**RPS3A – Small ribosomal subunit protein eS1, Equus caballus [F6Z1Z7]**

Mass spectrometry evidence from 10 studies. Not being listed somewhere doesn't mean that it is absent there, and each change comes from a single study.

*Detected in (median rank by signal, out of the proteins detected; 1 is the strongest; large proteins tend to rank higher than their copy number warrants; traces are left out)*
endometrium  #200 of 2000 (1 study)
articular cartilage  #240 of 3000 (1 study)
myofibroblasts  #360 of 3200 (1 study)
right ventricle  #430 of 4600 (1 study)
yolk sac fluid  #200 of 660 (1 study)
superficial digital flexor tendon  #590 of 4600 (1 study)
left atrium  #520 of 3100 (3 studies, 390 to 1100)
common digital extensor tendon  #660 of 3800 (1 study)
synovial fluid  #320 of 670 (1 study)
left ventricle  #760 of 3600 (2 studies, 390 to 1100)
dental pulp  #380 of 880 (1 study)
right atrium  #870 of 3900 (2 studies, 420 to 1300)
deep digital flexor tendon  #910 of 3900 (1 study)